# Trypanosoma cruzi T-complex protein 1 subunit epsilon (Tc00.1047053511725.250) [Q4DWG6]

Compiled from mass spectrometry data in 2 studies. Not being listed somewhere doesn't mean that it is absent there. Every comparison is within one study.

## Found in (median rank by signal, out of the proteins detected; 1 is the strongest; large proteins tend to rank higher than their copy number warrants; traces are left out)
• amastigotes  no. 280 of 4700 (1 study)
• epimastigotes  no. 420 of 7500 (1 study)
• cultured cells  no. 280 of 1900 (1 study)
• trypomastigotes  no. 430 of 3400 (1 study)
• cultured cells  no. 350 of 1900 (1 study)